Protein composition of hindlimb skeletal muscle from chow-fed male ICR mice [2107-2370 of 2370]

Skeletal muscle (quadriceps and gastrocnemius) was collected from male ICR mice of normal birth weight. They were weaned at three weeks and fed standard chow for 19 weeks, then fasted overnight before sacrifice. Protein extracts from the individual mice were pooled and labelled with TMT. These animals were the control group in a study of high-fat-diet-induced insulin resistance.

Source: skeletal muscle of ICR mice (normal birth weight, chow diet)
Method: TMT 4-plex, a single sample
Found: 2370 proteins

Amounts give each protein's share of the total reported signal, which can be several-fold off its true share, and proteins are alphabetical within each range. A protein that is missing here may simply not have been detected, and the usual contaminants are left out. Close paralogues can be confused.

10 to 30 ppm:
Symbol,Name
Aacs,Acetoacetyl-CoA synthetase
Abcc1,Multidrug resistance-associated protein 1
Abhd12,Lysophosphatidylserine lipase ABHD12
Abhd16a,Phosphatidylserine lipase ABHD16A
Acot7,Cytosolic acyl coenzyme A thioester hydrolase
Ado,2-aminoethanethiol dioxygenase
Afm,Afamin
Agpat1,1-acyl-sn-glycerol-3-phosphate acyltransferase alpha
Agps,"Alkyldihydroxyacetonephosphate synthase, peroxisomal"
Aldh9a1,4-trimethylaminobutyraldehyde dehydrogenase
Aox1,Aldehyde oxidase 1
Api5,Apoptosis inhibitor 5
Arf5,ADP-ribosylation factor 5
Arl8b,ADP-ribosylation factor-like protein 8B
Armc6,Armadillo repeat-containing protein 6
As3mt,Arsenite methyltransferase
Asb2,Ankyrin repeat and SOCS box protein 2
Atp6v0a1,V-type proton ATPase 116 kDa subunit a 1
Atp6v1d,V-type proton ATPase subunit D
Atp6v1f,V-type proton ATPase subunit F
Atp6v1h,V-type proton ATPase subunit H
Atp8a1,Phospholipid-transporting ATPase IA
Bag1,BAG family molecular chaperone regulator 1
Bag5,BAG family molecular chaperone regulator 5
Bcam,Basal cell adhesion molecule
Ccdc134,Coiled-coil domain-containing protein 134
Ccdc47,PAT complex subunit CCDC47
Ccdc6,Coiled-coil domain-containing protein 6
Ccz1,Vacuolar fusion protein CCZ1 homolog
Cds2,Phosphatidate cytidylyltransferase 2
Chp1,Calcineurin B homologous protein 1
Chtop,Chromatin target of PRMT1 protein
Clasp1,CLIP-associating protein 1
Clpp,"ATP-dependent Clp protease proteolytic subunit, mitochondrial"
Cope,Coatomer subunit epsilon
Copg2,Coatomer subunit gamma-2
Cops7b,COP9 signalosome complex subunit 7b
Coq4,"Ubiquinone biosynthesis protein COQ4 homolog, mitochondrial"
Cpne3,Copine-3
Ctnna1,Catenin alpha-1
D2hgdh,"D-2-hydroxyglutarate dehydrogenase, mitochondrial"
Dcaf8,DDB1- and CUL4-associated factor 8
Dctn3,Dynactin subunit 3
Ddi2,Protein DDI1 homolog 2
Denr,Density-regulated protein
Dnajb11,DnaJ homolog subfamily B member 11
Dnajb5,DnaJ homolog subfamily B member 5
Dnase1l1,Deoxyribonuclease-1-like 1
Ecsit,"Evolutionarily conserved signaling intermediate in Toll pathway, mitochondrial"
Edc4,Enhancer of mRNA-decapping protein 4
Eef1akmt1,EEF1A lysine methyltransferase 1
Efhd2,EF-hand domain-containing protein D2
Eif3m,Eukaryotic translation initiation factor 3 subunit M
Entpd1,Ectonucleoside triphosphate diphosphohydrolase 1
Epb41,Protein 4.1
Ethe1,"Persulfide dioxygenase ETHE1, mitochondrial"
Ezr,Ezrin
Fbxo40,F-box only protein 40
G3bp1,Ras GTPase-activating protein-binding protein 1
G6pdx,Glucose-6-phosphate 1-dehydrogenase X
Galk1,Galactokinase
Galk2,N-acetylgalactosamine kinase
Gclc,Glutamate--cysteine ligase catalytic subunit
Gclm,Glutamate--cysteine ligase regulatory subunit
Gde1,Glycerophosphodiester phosphodiesterase 1
Gdpd1,Lysophospholipase D GDPD1
Gimap4,GTPase IMAP family member 4
Glrx,Glutaredoxin-1
Gmps,GMP synthase [glutamine-hydrolyzing]
Gtpbp1,GTP-binding protein 1
Guk1,Guanylate kinase
Hbs1l,HBS1-like protein
Hccs,Holocytochrome c-type synthase
Herc4,Probable E3 ubiquitin-protein ligase HERC4
Hm13,Signal peptide peptidase
Hnrnpc,Heterogeneous nuclear ribonucleoproteins C1/C2
Hspa12b,Heat shock 70 kDa protein 12B
Hyi,Putative hydroxypyruvate isomerase
Igbp1,Immunoglobulin-binding protein 1
Ighg/Ighg2a,"Ig gamma-2A chain C region, A allele"
Impa2,Inositol monophosphatase 2
Inppl1,"Phosphatidylinositol 3,4,5-trisphosphate 5-phosphatase 2"
Kpna6,Importin subunit alpha-7
Lancl2,LanC-like protein 2
Larp1,La-related protein 1
Limch1,LIM and calponin homology domains-containing protein 1
Mark2/Mark4/Mark3/…,Serine/threonine-protein kinase MARK2
Mavs,Mitochondrial antiviral-signaling protein
Mcam,Cell surface glycoprotein MUC18
Metap1,Methionine aminopeptidase 1
Mff,Mitochondrial fission factor
Mia2,Melanoma inhibitory activity protein 2
Mrpl11,Large ribosomal subunit protein uL11m
Mrpl27,Large ribosomal subunit protein bL27m
Mrpl37,Large ribosomal subunit protein mL37
Mrpl46,Large ribosomal subunit protein mL46
Mrpl49,Large ribosomal subunit protein mL49
Mrpl50,Large ribosomal subunit protein mL50
Mrps27,Small ribosomal subunit protein mS27
Mterf2,"Transcription termination factor 2, mitochondrial"
Mtor,Serine/threonine-protein kinase mTOR
Myh6,Myosin-6
Myoc,Myocilin
Myof,Myoferlin
Nagk,N-acetyl-D-glucosamine kinase
Ndufaf3,NADH dehydrogenase [ubiquinone] 1 alpha subcomplex assembly factor 3
Ngly1,Peptide-N(4)-(N-acetyl-beta-glucosaminyl)asparagine amidase
Nlrx1,NLR family member X1
Nmi,N-myc-interactor
Nmt1/Nmt2,Glycylpeptide N-tetradecanoyltransferase 1
Nrbp1,Nuclear receptor-binding protein
Nxn,Nucleoredoxin
Otud4,OTU domain-containing protein 4
Pacsin2,Protein kinase C and casein kinase substrate in neurons protein 2
Parva,Alpha-parvin
Pelo,Protein pelota homolog
Perm1,PGC-1 and ERR-induced regulator in muscle protein 1
Pgam1,Phosphoglycerate mutase 1
Pgm2,Phosphopentomutase
Plpp7,Inactive phospholipid phosphatase 7
Pm20d2,Xaa-Arg dipeptidase
Postn,Periostin
Ppic,Peptidyl-prolyl cis-trans isomerase C
Ppm1g,Protein phosphatase 1G
Psme4,Proteasome activator complex subunit 4
Rab5c,Ras-related protein Rab-5C
Rangap1,Ran GTPase-activating protein 1
Rnf14,E3 ubiquitin-protein ligase RNF14
Rpia,Ribose-5-phosphate isomerase
Rrm1,Ribonucleoside-diphosphate reductase large subunit
Rtn4ip1,"NAD(P)H oxidoreductase RTN4IP1, mitochondrial"
Saa4,Serum amyloid A-4 protein
Sae1,SUMO-activating enzyme subunit 1
Sars2,"Serine--tRNA ligase, mitochondrial"
Scfd1,Sec1 family domain-containing protein 1
Serhl,Serine hydrolase-like protein
Sf3b3,Splicing factor 3B subunit 3
Sh3bgrl3,SH3 domain-binding glutamic acid-rich-like protein 3
Shmt2,"Serine hydroxymethyltransferase, mitochondrial"
Skic8,Superkiller complex protein 8
Slk,STE20-like serine/threonine-protein kinase
Snrnp200,U5 small nuclear ribonucleoprotein 200 kDa helicase
Snrpd3,Small nuclear ribonucleoprotein Sm D3
Sod3,Extracellular superoxide dismutase [Cu-Zn]
Sorbs1,Sorbin and SH3 domain-containing protein 1
Sorbs3,Vinexin
Sord,Sorbitol dehydrogenase
Spta1,"Spectrin alpha chain, erythrocytic 1"
Srp54,Signal recognition particle subunit SRP54
Ssr3,Translocon-associated protein subunit gamma
Stam,Signal transducing adapter molecule 1
Stub1,E3 ubiquitin-protein ligase CHIP
Stx12,Syntaxin-12
Supv3l1,"ATP-dependent RNA helicase SUPV3L1, mitochondrial"
Them6,Protein THEM6
Tmod4,Tropomodulin-4
Tmx3,Protein disulfide-isomerase TMX3
Tnpo1,Transportin-1
Tomm34,Mitochondrial import receptor subunit TOM34
Tor1b,Torsin-1B
Trappc10,Trafficking protein particle complex subunit 10
Trim16,Tripartite motif-containing protein 16
Trim28,Transcription intermediary factor 1-beta
Trim63,E3 ubiquitin-protein ligase TRIM63
Triobp,TRIO and F-actin-binding protein
Tubb3,Tubulin beta-3 chain
Txn2,"Thioredoxin, mitochondrial"
Txndc5,Thioredoxin domain-containing protein 5
Uap1,UDP-N-acetylhexosamine pyrophosphorylase
Uba6,Ubiquitin-like modifier-activating enzyme 6
Ube2b,Ubiquitin-conjugating enzyme E2 B
Ube2g1,Ubiquitin-conjugating enzyme E2 G1
Ubqln4,Ubiquilin-4
Uchl5,Ubiquitin carboxyl-terminal hydrolase isozyme L5
Usp13,Ubiquitin carboxyl-terminal hydrolase 13
Vamp7,Vesicle-associated membrane protein 7
Vps13a,Intermembrane lipid transfer protein VPS13A

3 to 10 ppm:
Gene,Name
Aak1,AP2-associated protein kinase 1
Abca8b,ABC-type organic anion transporter ABCA8B
Abhd14b,Putative protein-lysine deacylase ABHD14B
Acsl4,Long-chain-fatty-acid--CoA ligase 4
Actl6a/Actl6b,Actin-like protein 6A
Adpgk,ADP-dependent glucokinase
Akap12,A-kinase anchor protein 12
Aldh5a1,"Succinate-semialdehyde dehydrogenase, mitochondrial"
Aldoc,Fructose-bisphosphate aldolase C
Ap1g1,AP-1 complex subunit gamma-1
Arfgap1,ADP-ribosylation factor GTPase-activating protein 1
Arl1,ADP-ribosylation factor-like protein 1
Arl2,ADP-ribosylation factor-like protein 2
Asb13,Ankyrin repeat and SOCS box protein 13
Atpaf2,ATP synthase mitochondrial F1 complex assembly factor 2
Bsdc1,BSD domain-containing protein 1
Cd300lg,CMRF35-like molecule 9
Clec3b,Tetranectin
Coasy,Bifunctional coenzyme A synthase
Col18a1,Collagen alpha-1(XVIII) chain
Crym,Ketimine reductase mu-crystallin
Dab2,Disabled homolog 2
Dad1,Dolichyl-diphosphooligosaccharide--protein glycosyltransferase subunit DAD1
Dazap1,DAZ-associated protein 1
Ddah2,Putative hydrolase DDAH2
Drg2,Developmentally-regulated GTP-binding protein 2
Eepd1,Endonuclease/exonuclease/phosphatase family domain-containing protein 1
Eftud2,116 kDa U5 small nuclear ribonucleoprotein component
Fam98b,Protein FAM98B
Fbxo22,F-box only protein 22
Fbxo3,F-box only protein 3
Filip1,Filamin-A-interacting protein 1
Gaa,Lysosomal alpha-glucosidase
Ganc,Neutral alpha-glucosidase C
Gcdh,"Glutaryl-CoA dehydrogenase, mitochondrial"
Gcn1,Stalled ribosome sensor GCN1
Gnpat,Dihydroxyacetone phosphate acyltransferase
Gripap1,GRIP1-associated protein 1
Hars2,"Histidine--tRNA ligase, mitochondrial"
Hint2,Adenosine 5'-monophosphoramidase HINT2
Htra2,"Serine protease HTRA2, mitochondrial"
Ighg2b,Immunoglobulin heavy constant gamma 2B
Ilf2,Interleukin enhancer-binding factor 2
Inpp1,Inositol polyphosphate 1-phosphatase
Isca1,"Iron-sulfur cluster assembly 1 homolog, mitochondrial"
Kyat3,Kynurenine--oxoglutarate transaminase 3
Lamtor1,Ragulator complex protein LAMTOR1
Lsm2,U6 snRNA-associated Sm-like protein LSm2
Map1s,Microtubule-associated protein 1S
Mpv17,Mitochondrial inner membrane protein Mpv17
Mrpl9,Large ribosomal subunit protein bL9m
Mtif2,"Translation initiation factor IF-2, mitochondrial"
Nes,Nestin
Nit1,Deaminated glutathione amidase
Nt5e,5'-nucleotidase
Nudcd1,NudC domain-containing protein 1
Nudt8,Mitochondrial coenzyme A diphosphatase NUDT8
Pfdn5,Prefoldin subunit 5
Pgm3,Phosphoacetylglucosamine mutase
Plcb3,"1-phosphatidylinositol 4,5-bisphosphate phosphodiesterase beta-3"
Ppp6r3,Serine/threonine-protein phosphatase 6 regulatory subunit 3
Psme3,Proteasome activator complex subunit 3
Rab8b/Rab8a,Ras-related protein Rab-8B
Rbm39,RNA-binding protein 39
Rhot2,Mitochondrial Rho GTPase 2
Rmnd1,Required for meiotic nuclear division protein 1 homolog
Ruvbl1,RuvB-like 1
Sar1a,Small COPII coat GTPase SAR1A
Svil,Supervillin
Tpd52,Tumor protein D52
Traf2,TNF receptor-associated factor 2
Tsc22d1/Tsc22d3/Tsc22d4,TSC22 domain family protein 1
U2af2,Splicing factor U2AF 65 kDa subunit
Ube2o,(E3-independent) E2 ubiquitin-conjugating enzyme UBE2O
Ube2z,Ubiquitin-conjugating enzyme E2 Z
Ubqln1,Ubiquilin-1
Vps26c,Vacuolar protein sorting-associated protein 26C
Vps28,Vacuolar protein sorting-associated protein 28 homolog
Wdr44,WD repeat-containing protein 44

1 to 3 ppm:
Gene,Protein
Abcf1,ATP-binding cassette sub-family F member 1
Cdv3,Protein CDV3
Dohh,Deoxyhypusine hydroxylase
Gpam,"Glycerol-3-phosphate acyltransferase 1, mitochondrial"
Hlcs,Biotin--protein ligase
Plvap,Plasmalemma vesicle-associated protein
Scpep1,Retinoid-inducible serine carboxypeptidase
Stat1,Signal transducer and activator of transcription 1